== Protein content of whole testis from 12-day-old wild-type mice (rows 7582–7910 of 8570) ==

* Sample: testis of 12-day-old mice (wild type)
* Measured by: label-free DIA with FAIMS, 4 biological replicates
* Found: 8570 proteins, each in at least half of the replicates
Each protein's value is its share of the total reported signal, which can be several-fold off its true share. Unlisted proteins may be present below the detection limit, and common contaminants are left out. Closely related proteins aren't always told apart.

Rank	Gene	Protein	Share (ppm)	Detected in
7582	Bicral	BRD4-interacting chromatin-remodeling complex-associated protein-like	3.4	4/4
7583	Lin9	Protein lin-9 homolog	3.4	4/4
7584	Dusp28	Dual specificity phosphatase 28	3.4	4/4
7585	Map6	Microtubule-associated protein 6	3.4	4/4
7586	Ccdc138	Coiled-coil domain-containing protein 138	3.4	4/4
7587	Tnip1	TNFAIP3-interacting protein 1	3.4	4/4
7588	Fdxacb1	Ferredoxin-fold anticodon-binding domain-containing protein 1 homolog	3.4	4/4
7589	Glyctk	Glycerate kinase	3.4	4/4
7590	Shc4	SHC-transforming protein 4	3.4	4/4
7591	Kat2a	Histone acetyltransferase KAT2A	3.4	4/4
7592	Grk5	G protein-coupled receptor kinase 5	3.4	4/4
7593	Vdr	Vitamin D3 receptor	3.4	4/4
7594	Syce3	Synaptonemal complex central element protein 3	3.4	4/4
7595	Secisbp2	Selenocysteine insertion sequence-binding protein 2	3.4	4/4
7596	Cd248	Endosialin	3.4	4/4
7597	Xiap	E3 ubiquitin-protein ligase XIAP	3.4	4/4
7598	Pms2	Mismatch repair endonuclease PMS2	3.4	4/4
7599	Spag5	Sperm-associated antigen 5	3.4	4/4
7600	Thumpd2	U6 snRNA (guanine-N(2))-methyltransferase THUMPD2	3.4	4/4
7601	Sfxn5	Sideroflexin-5	3.4	4/4
7602	Slc20a1	Sodium-dependent phosphate transporter 1	3.4	4/4
7603	Pibf1	Progesterone immunomodulatory binding factor 1	3.4	4/4
7604	Fmnl1	Formin-like protein 1	3.4	4/4
7605	Palm3	Paralemmin-3	3.4	4/4
7606	Bmpr2	Bone morphogenetic protein receptor type-2	3.4	4/4
7607	Ercc1	DNA excision repair protein ERCC-1	3.4	4/4
7608	Mcrs1	Microspherule protein 1	3.4	4/4
7609	Npr3	Atrial natriuretic peptide receptor 3	3.4	4/4
7610	Zhx1	Zinc fingers and homeoboxes protein 1	3.4	4/4
7611	Tspan15	Tetraspanin-15	3.4	4/4
7612	Kmt5b	Histone-lysine N-methyltransferase KMT5B	3.4	4/4
7613	Dnal1	Dynein axonemal light chain 1	3.4	4/4
7614	Mtrf1	Peptide chain release factor 1, mitochondrial	3.4	4/4
7615	Cdk5rap1	Mitochondrial tRNA methylthiotransferase CDK5RAP1	3.4	4/4
7616	Ints15	Integrator complex subunit 15	3.4	4/4
7617	Entr1	Endosome-associated-trafficking regulator 1	3.4	4/4
7618	Panx1	Pannexin-1	3.4	4/4
7619	Dcbld2	Discoidin, CUB and LCCL domain-containing protein 2	3.3	4/4
7620	Azgp1	Zinc-alpha-2-glycoprotein	3.3	4/4
7621	R3hcc1	R3H and coiled-coil domain-containing protein 1	3.3	4/4
7622	Ccdc73	Coiled-coil domain-containing protein 73	3.3	4/4
7623	Traf3	TNF receptor-associated factor 3	3.3	4/4
7624	Cep83	Centrosomal protein of 83 kDa	3.3	4/4
7625	Lrp6	Low-density lipoprotein receptor-related protein 6	3.3	4/4
7626	Akap17b	A-kinase anchor protein 17B	3.3	4/4
7627	Mb	Myoglobin	3.3	4/4
7628	Atg10	Ubiquitin-like-conjugating enzyme ATG10	3.3	4/4
7629	Zfand5	AN1-type zinc finger protein 5	3.3	4/4
7630	Gnl3l	Guanine nucleotide-binding protein-like 3-like protein	3.3	4/4
7631	Hyal2	Hyaluronidase-2	3.3	4/4
7632	Raver2	Ribonucleoprotein PTB-binding 2	3.3	4/4
7633	Poli	DNA polymerase iota	3.3	4/4
7634	Odf2	Outer dense fiber protein 2	3.3	4/4
7635	Zfp7	Zinc finger protein 7	3.3	4/4
7636	Znf672	Zinc finger protein 672	3.3	4/4
7637	Qser1	Glutamine and serine-rich protein 1	3.3	4/4
7638	Irgm1	Immunity-related GTPase family M protein 1	3.3	4/4
7639	Lancl3	LanC-like protein 3	3.3	4/4
7640	Mtres1	Mitochondrial transcription rescue factor 1	3.3	4/4
7641	Phactr2	Phosphatase and actin regulator	3.3	4/4
7642	Prkce	Protein kinase C epsilon type	3.3	4/4
7643	Amd2/Amd1	S-adenosylmethionine decarboxylase proenzyme 2	3.3	4/4
7644	Slc25a32	Solute carrier family 25 member 32	3.3	2/4
7645	Mmp11	Stromelysin-3	3.3	4/4
7646	Zscan26	Zinc finger and SCAN domain-containing protein 26	3.3	4/4
7647	Fggy	FGGY carbohydrate kinase domain-containing protein	3.3	4/4
7648	Kif27	Kinesin-like protein KIF27	3.3	4/4
7649	Slc35b1	Solute carrier family 35 member B1	3.3	4/4
7650	Orai1	Calcium release-activated calcium channel protein 1	3.3	4/4
7651	Ano1	Anoctamin-1	3.3	4/4
7652	Atp13a3	Polyamine-transporting ATPase 13A3	3.3	4/4
7653	Cited1	Cbp/p300-interacting transactivator 1	3.3	4/4
7654	Hsf2bp	Heat shock factor 2-binding protein	3.3	4/4
7655	Alkbh4	Alpha-ketoglutarate-dependent dioxygenase alkB homolog 4	3.3	4/4
7656	Mrpl33	Large ribosomal subunit protein bL33m	3.3	4/4
7657	Lrrk2	Leucine-rich repeat serine/threonine-protein kinase 2	3.3	4/4
7658	Hck	Tyrosine-protein kinase HCK	3.3	4/4
7659	Klhl20	Kelch-like protein 20	3.3	4/4
7660	Cap2	Adenylyl cyclase-associated protein 2	3.3	4/4
7661	Csgalnact2	Chondroitin sulfate N-acetylgalactosaminyltransferase 2	3.3	4/4
7662	Tpgs1	Tubulin polyglutamylase complex subunit 1	3.3	4/4
7663	Stard4	StAR-related lipid transfer protein 4	3.3	4/4
7664	Nufip1	FMR1-interacting protein NUFIP1	3.3	4/4
7665	H2-Ab1	H-2 class II histocompatibility antigen, A-D beta chain	3.3	4/4
7666	Ccdc97	Coiled-coil domain-containing protein 97	3.3	4/4
7667	Acbd7	Acyl-CoA-binding domain-containing protein 7	3.3	4/4
7668	Slc8a1	Sodium/calcium exchanger 1	3.3	4/4
7669	Col5a2	Collagen alpha-2(V) chain	3.3	4/4
7670	Cuedc2	CUE domain-containing protein 2	3.3	4/4
7671	Vnn3	Vascular non-inflammatory molecule 3	3.3	4/4
7672	Parp9	Protein mono-ADP-ribosyltransferase PARP9	3.2	4/4
7673	Styx	Serine/threonine/tyrosine-interacting protein	3.2	3/4
7674	Q8R3Y5	Uncharacterized protein C19orf47 homolog	3.2	4/4
7675	Elmo3	Engulfment and cell motility protein 3	3.2	4/4
7676	Vrk2	Serine/threonine-protein kinase VRK2	3.2	4/4
7677	Cdh3	Cadherin-3	3.2	4/4
7678	Nudt17	m7GpppN-mRNA hydrolase NUDT17	3.2	4/4
7679	Ccdc85b	Coiled-coil domain-containing protein 85B	3.2	3/4
7680	Ghdc	GH3 domain-containing protein	3.2	4/4
7681	Asb6	Ankyrin repeat and SOCS box protein 6	3.2	4/4
7682	Igdcc4	Immunoglobulin superfamily DCC subclass member 4	3.2	4/4
7683	Patj	InaD-like protein	3.2	4/4
7684	Uqcc5	Ubiquinol-cytochrome c reductase complex assembly factor 5	3.2	4/4
7685	Btbd9	BTB/POZ domain-containing protein 9	3.2	4/4
7686	Gk	Glycerol kinase	3.2	4/4
7687	Ccna2	Cyclin-A2	3.2	4/4
7688	Arid5b	AT-rich interactive domain-containing protein 5B	3.2	4/4
7689	Znf865	Zinc finger protein 865	3.2	4/4
7690	Hexd	Hexosaminidase D	3.2	4/4
7691	Plat	Tissue-type plasminogen activator	3.2	4/4
7692	Sntb1	Beta-1-syntrophin	3.2	4/4
7693	Cnot6	CCR4-NOT transcription complex subunit 6	3.2	4/4
7694	Phf24	PHD finger protein 24	3.2	4/4
7695	Raph1	Ras association (RalGDS/AF-6) and pleckstrin homology domains 1	3.2	4/4
7696	Tada3	Transcriptional adapter 3	3.2	4/4
7697	Ccdc112	Coiled-coil domain-containing protein 112	3.2	3/4
7698	Dusp12	Dual specificity protein phosphatase 12	3.2	4/4
7699	Rnf10	E3 ubiquitin-protein ligase RNF10	3.2	4/4
7700	Bcl9	B-cell CLL/lymphoma 9 protein	3.2	4/4
7701	Apc	Adenomatous polyposis coli protein	3.1	4/4
7702	Cbx2	Chromobox protein homolog 2	3.1	4/4
7703	Dolpp1	Dolichyldiphosphatase 1	3.1	4/4
7704	St7	Suppressor of tumorigenicity 7 protein	3.1	4/4
7705	Meis1	Homeobox protein Meis1	3.1	4/4
7706	Ptcd1	Pentatricopeptide repeat-containing protein 1, mitochondrial	3.1	4/4
7707	Cep112	Centrosomal protein of 112 kDa	3.1	4/4
7708	Ror2	Tyrosine-protein kinase transmembrane receptor ROR2	3.1	3/4
7709	Tctn2	Tectonic-2	3.1	4/4
7710	Mbl2	Mannose-binding protein C	3.1	4/4
7711	Mettl23	Histone-arginine methyltransferase METTL23	3.1	4/4
7712	Sik2	Serine/threonine-protein kinase SIK2	3.1	4/4
7713	Cry1	Cryptochrome-1	3.1	4/4
7714	Arl13b	ADP-ribosylation factor-like protein 13B	3.1	4/4
7715	Micall1	MICAL-like protein 1	3.1	4/4
7716	Ighv1-62-2	Immunoglobulin heavy variable 1-62-2	3.1	4/4
7717	P3h3	Prolyl 3-hydroxylase 3	3.1	4/4
7718	Grtp1	Growth hormone-regulated TBC protein 1	3.1	4/4
7719	Hectd2	Probable E3 ubiquitin-protein ligase HECTD2	3.1	4/4
7720	Plekha6	Pleckstrin homology domain-containing family A member 6	3.1	4/4
7721	Stk16	Serine/threonine-protein kinase 16	3.1	3/4
7722	Csrp2	Cysteine and glycine-rich protein 2	3.1	4/4
7723	Htra3	Serine protease HTRA3	3.1	4/4
7724	Tepsin	AP-4 complex accessory subunit Tepsin	3.1	4/4
7725	Sirt3	NAD-dependent protein deacetylase sirtuin-3	3.1	4/4
7726	Sh2b2	SH2B adapter protein 2	3.1	4/4
7727	Ndst2	Bifunctional heparan sulfate N-deacetylase/N-sulfotransferase 2	3.1	4/4
7728	Hfe	Hereditary hemochromatosis protein homolog	3.1	3/4
7729	Kbtbd4	Kelch repeat and BTB domain-containing protein 4	3.1	4/4
7730	B3galnt1	UDP-GalNAc:beta-1,3-N-acetylgalactosaminyltransferase 1	3.1	4/4
7731	Mocs1	Molybdenum cofactor biosynthesis protein 1	3.1	4/4
7732	Rap1gap	Rap1 GTPase-activating protein 1	3.1	4/4
7733	Dpf3	Zinc finger protein DPF3	3.1	4/4
7734	Cep162	Centrosomal protein of 162 kDa	3.1	4/4
7735	Adamts2	A disintegrin and metalloproteinase with thrombospondin motifs 2	3.1	4/4
7736	Map2k5	Dual specificity mitogen-activated protein kinase kinase 5	3.1	4/4
7737	Ppp1r35	Protein phosphatase 1 regulatory subunit 35	3.1	4/4
7738	Masp1	Mannan-binding lectin serine protease 1	3.1	4/4
7739	Eif4e3	Eukaryotic translation initiation factor 4E type 3	3	4/4
7740	Sac3d1	SAC3 domain-containing protein 1	3	4/4
7741	R3hcc1l	Coiled-coil domain-containing protein R3HCC1L	3	4/4
7742	Sema4f	Semaphorin-4F	3	4/4
7743	Prorp	Mitochondrial ribonuclease P catalytic subunit	3	4/4
7744	Notch1	Neurogenic locus notch homolog protein 1	3	3/4
7745	Ankrd11	Ankyrin repeat domain-containing protein 11	3	4/4
7746	Rnf13	E3 ubiquitin-protein ligase RNF13	3	4/4
7747	Sipa1l2	Signal-induced proliferation-associated 1-like protein 2	3	4/4
7748	Mtfr2	Mitochondrial fission regulator 2	3	4/4
7749	Ube2q1	Ubiquitin-conjugating enzyme E2 Q1	3	4/4
7750	Nhej1	Non-homologous end-joining factor 1	3	4/4
7751	Taf1c	TATA box-binding protein-associated factor RNA polymerase I subunit C	3	4/4
7752	Stk32c	Serine/threonine-protein kinase 32C	3	4/4
7753	Dtx3	Probable E3 ubiquitin-protein ligase DTX3	3	4/4
7754	Setd5	Histone-lysine N-methyltransferase SETD5	3	4/4
7755	Adat1	tRNA-specific adenosine deaminase 1	3	4/4
7756	Atat1	Alpha-tubulin N-acetyltransferase 1	3	4/4
7757	Tfeb	Transcription factor EB	3	4/4
7758	Cept1	Choline/ethanolaminephosphotransferase 1	3	4/4
7759	Zfp62	Zinc finger protein 62	3	4/4
7760	Mknk2	MAP kinase-interacting serine/threonine-protein kinase 2	3	4/4
7761	Mtss1	Protein MTSS 1	3	4/4
7762	Icmt	Protein-S-isoprenylcysteine O-methyltransferase	3	4/4
7763	Nt5m	5'(3')-deoxyribonucleotidase, mitochondrial	3	4/4
7764	Dcaf15	DDB1- and CUL4-associated factor 15	3	3/4
7765	Rnf130	E3 ubiquitin-protein ligase RNF130	3	4/4
7766	Crabp2	Cellular retinoic acid-binding protein 2	3	4/4
7767	Rnf212b	E3 ubiquitin-protein ligase RNF212B	3	4/4
7768	Tomm40l	Mitochondrial import receptor subunit TOM40B	3	4/4
7769	Nbr1	Next to BRCA1 gene 1 protein	3	4/4
7770	Zfp729a	Zinc finger protein 729a	3	4/4
7771	Tbc1d31	TBC1 domain family member 31	3	4/4
7772	Hmgn3	High mobility group nucleosome-binding domain-containing protein 3	3	4/4
7773	Pomt2	Protein O-mannosyl-transferase 2	3	4/4
7774	Gtpbp6	Putative GTP-binding protein 6	3	4/4
7775	Slc5a3	Sodium/myo-inositol cotransporter	3	4/4
7776	Kctd12b	Potassium channel tetramerisation domain containing 12b	3	4/4
7777	Mon1a	Vacuolar fusion protein MON1 homolog A	3	4/4
7778	Apbb1	Amyloid beta precursor protein binding family B member 1	3	4/4
7779	Znf385b	Zinc finger protein 385B	3	4/4
7780	Pde2a	cGMP-dependent 3',5'-cyclic phosphodiesterase	3	4/4
7781	Casz1	Zinc finger protein castor homolog 1	3	4/4
7782	Vill	Villin-like protein	3	2/4
7783	Ercc5	DNA excision repair protein ERCC-5	2.9	4/4
7784	Slc19a2	Thiamine transporter 1	2.9	4/4
7785	Kiaa1328	Protein hinderin	2.9	4/4
7786	Rhoj	Rho-related GTP-binding protein RhoJ	2.9	4/4
7787	Bap1	Ubiquitin carboxyl-terminal hydrolase BAP1	2.9	4/4
7788	Tceal1	Transcription elongation factor A protein-like 1	2.9	4/4
7789	Ppp2r3c	Serine/threonine-protein phosphatase 2A regulatory subunit B'' subunit gamma	2.9	4/4
7790	Casp8ap2	CASP8-associated protein 2	2.9	4/4
7791	Mlxipl	Carbohydrate-responsive element-binding protein	2.9	4/4
7792	Nacc2	Nucleus accumbens-associated protein 2	2.9	4/4
7793	Rassf1	Ras association domain-containing protein 1	2.9	4/4
7794	Mbtps2	Membrane-bound transcription factor site-2 protease	2.9	3/4
7795	Rwdd2b	RWD domain-containing protein 2B	2.9	4/4
7796	Cdc7	Cell division cycle 7-related protein kinase	2.9	4/4
7797	Pdrg1	p53 and DNA damage-regulated protein 1	2.9	4/4
7798	Mfap5	Microfibrillar-associated protein 5	2.9	4/4
7799	Ctu1	Cytoplasmic tRNA 2-thiolation protein 1	2.9	4/4
7800	Lrig2	Leucine-rich repeats and immunoglobulin-like domains protein 2	2.9	4/4
7801	Grcc10	Protein C10	2.9	4/4
7802	Slc25a15	Mitochondrial ornithine transporter 1	2.9	4/4
7803	Ptprc	Receptor-type tyrosine-protein phosphatase C	2.9	4/4
7804	Parp10	Protein mono-ADP-ribosyltransferase PARP10	2.9	3/4
7805	Arhgap33	Rho GTPase-activating protein 33	2.9	4/4
7806	Ighv1-15	Immunoglobulin heavy variable 1-15	2.9	4/4
7807	Sft2d3	Vesicle transport protein SFT2C	2.9	4/4
7808	Thbs2	Thrombospondin-2	2.9	4/4
7809	Ccnl1	Cyclin-L1	2.9	4/4
7810	Vps54	Vacuolar protein sorting-associated protein 54	2.9	4/4
7811	Nagpa	N-acetylglucosamine-1-phosphodiester alpha-N-acetylglucosaminidase	2.9	4/4
7812	Sema4d	Semaphorin-4D	2.9	4/4
7813	Cpap	Centrosomal P4.1-associated protein	2.9	4/4
7814	Pstk	L-seryl-tRNA(Sec) kinase	2.9	4/4
7815	Tpst1	Protein-tyrosine sulfotransferase 1	2.8	4/4
7816	Heg1	Protein HEG homolog 1	2.8	4/4
7817	Pltp	Phospholipid transfer protein	2.8	4/4
7818	Cd63	CD63 antigen	2.8	4/4
7819	Kif13a	Kinesin-like protein KIF13A	2.8	4/4
7820	Sass6	Spindle assembly abnormal protein 6 homolog	2.8	4/4
7821	Shc2	SHC-transforming protein 2	2.8	4/4
7822	Sulf2	Extracellular sulfatase Sulf-2	2.8	4/4
7823	Gpm6a	Neuronal membrane glycoprotein M6-a	2.8	4/4
7824	Fem1b	Protein fem-1 homolog B	2.8	4/4
7825	Slc25a42	Mitochondrial coenzyme A transporter SLC25A42	2.8	4/4
7826	Gpc6	Glypican-6	2.8	4/4
7827	Pacsin1	Protein kinase C and casein kinase substrate in neurons protein 1	2.8	4/4
7828	Tpbg	Trophoblast glycoprotein	2.8	4/4
7829	Q8C4P0	Uncharacterized protein KIAA1958 homolog	2.8	4/4
7830	Ephb2	Ephrin type-B receptor 2	2.8	4/4
7831	Ccdc92	Coiled-coil domain-containing protein 92	2.8	4/4
7832	Slc2a3	Solute carrier family 2, facilitated glucose transporter member 3	2.8	4/4
7833	Dock8	Dedicator of cytokinesis protein 8	2.8	4/4
7834	Kansl1	KAT8 regulatory NSL complex subunit 1	2.8	4/4
7835	Prr11	Proline-rich protein 11	2.8	4/4
7836	Mns1	Meiosis-specific nuclear structural protein 1	2.8	4/4
7837	Marchf6	E3 ubiquitin-protein ligase MARCHF6	2.8	4/4
7838	Dennd2a	DENN domain-containing protein 2A	2.8	3/4
7839	Pik3ap1	Phosphoinositide 3-kinase adapter protein 1	2.8	4/4
7840	Clec16a	Protein CLEC16A	2.8	4/4
7841	Kctd3	BTB/POZ domain-containing protein KCTD3	2.8	4/4
7842	Tcaf1	TRPM8 channel-associated factor 1	2.8	4/4
7843	Lrrc58	Leucine-rich repeat-containing protein 58	2.8	4/4
7844	Pctp	Phosphatidylcholine transfer protein	2.8	4/4
7845	Usp53	Ubiquitin carboxyl-terminal hydrolase 53	2.8	4/4
7846	Palmd	Palmdelphin	2.8	4/4
7847	Slc31a1	High affinity copper uptake protein 1	2.8	4/4
7848	Plekhg2	Pleckstrin homology domain-containing family G member 2	2.8	4/4
7849	AI182371	Expressed sequence AI182371	2.8	4/4
7850	Cnot8	CCR4-NOT transcription complex subunit 8	2.8	4/4
7851	Pan3	PAN2-PAN3 deadenylation complex subunit Pan3	2.8	4/4
7852	Nkapd1	NKAP domain containing 1	2.8	4/4
7853	Ppm1m	Protein phosphatase 1M	2.8	4/4
7854	Rmnd5b	E3 ubiquitin-protein transferase RMND5B	2.7	4/4
7855	Phyhd1	Phytanoyl-CoA dioxygenase domain-containing protein 1	2.7	3/4
7856	Ankrd31	Ankyrin repeat domain-containing protein 31	2.7	4/4
7857	Mtfmt	Methionyl-tRNA formyltransferase, mitochondrial	2.7	4/4
7858	Lig4	DNA ligase 4	2.7	3/4
7859	Dapp1	Dual adapter for phosphotyrosine and 3-phosphotyrosine and 3-phosphoinositide	2.7	4/4
7860	Slc30a6	Zinc transporter 6	2.7	4/4
7861	Klhl7	Kelch-like protein 7	2.7	4/4
7862	Miox	Inositol oxygenase	2.7	4/4
7863	Det1	DET1 homolog	2.7	4/4
7864	Cenpt	Centromere protein T	2.7	4/4
7865	Cdkn1c	Cyclin-dependent kinase inhibitor 1C	2.7	4/4
7866	Nova2	RNA-binding protein Nova-2	2.7	4/4
7867	Abca9	ATP-binding cassette sub-family A member 9	2.7	4/4
7868	Igkv6-32	Immunoglobulin kappa variable 6-32	2.7	4/4
7869	Mrm2	rRNA methyltransferase 2, mitochondrial	2.7	4/4
7870	Megf8	Multiple epidermal growth factor-like domains protein 8	2.7	4/4
7871	Yy2	Transcription factor YY2	2.7	4/4
7872	Rnft1	E3 ubiquitin-protein ligase RNFT1	2.7	4/4
7873	Tbc1d14	TBC1 domain family member 14	2.7	4/4
7874	Epb41l4b	Band 4.1-like protein 4B	2.7	4/4
7875	Arhgap23	Rho GTPase-activating protein 23	2.7	4/4
7876	Cfhr4	Complement factor H-related 4	2.7	4/4
7877	Eef1a2	Elongation factor 1-alpha 2	2.7	3/4
7878	Gramd2b	GRAM domain-containing protein 2B	2.7	4/4
7879	Adad2	Adenosine deaminase domain-containing protein 2	2.7	4/4
7880	Kat5	Histone acetyltransferase KAT5	2.7	4/4
7881	Smtnl2	Smoothelin-like protein 2	2.7	4/4
7882	Xylt2	Xylosyltransferase 2	2.7	4/4
7883	Mug2	Murinoglobulin-2	2.7	4/4
7884	Ldb3	LIM domain-binding protein 3	2.7	4/4
7885	Wdr53	WD repeat-containing protein 53	2.7	4/4
7886	Dcp1b	mRNA-decapping enzyme 1B	2.7	4/4
7887	Thsd4	Thrombospondin type-1 domain-containing protein 4	2.7	4/4
7888	Nfkbia	NF-kappa-B inhibitor alpha	2.7	4/4
7889	Ccdc102a	Coiled-coil domain-containing protein 102A	2.7	4/4
7890	Baz2b	Bromodomain adjacent to zinc finger domain protein 2B	2.7	4/4
7891	Elavl3	ELAV-like protein 3	2.7	4/4
7892	Ophn1	Oligophrenin-1	2.7	4/4
7893	Slc25a39	Mitochondrial glutathione transporter SLC25A39	2.7	4/4
7894	Tnks	Poly [ADP-ribose] polymerase tankyrase-1	2.7	4/4
7895	Trmt44	Probable tRNA (uracil-O(2)-)-methyltransferase	2.6	4/4
7896	Gse1	Genetic suppressor element 1	2.6	4/4
7897	Nav2	Neuron navigator 2	2.6	4/4
7898	Sema6c	Semaphorin-6C	2.6	3/4
7899	Tcp11l2	T-complex protein 11-like protein 2	2.6	4/4
7900	Fpgt	Fucose-1-phosphate guanylyltransferase	2.6	4/4
7901	Lpin1	Phosphatidate phosphatase LPIN1	2.6	4/4
7902	Pam	Peptidyl-glycine alpha-amidating monooxygenase	2.6	4/4
7903	Ppm1e	Protein phosphatase 1E	2.6	4/4
7904	Brwd3	Bromodomain and WD repeat-containing protein 3	2.6	4/4
7905	Tmem231	Transmembrane protein 231	2.6	4/4
7906	Q3TEI4	Uncharacterized protein C15orf39 homolog	2.6	4/4
7907	Kgd4	Alpha-ketoglutarate dehydrogenase component 4	2.6	4/4
7908	Sirt4	NAD-dependent protein lipoamidase sirtuin-4, mitochondrial	2.6	4/4
7909	Yae1d1	Yae1 domain containing 1	2.6	4/4
7910	Rec114	Meiotic recombination protein REC114	2.6	4/4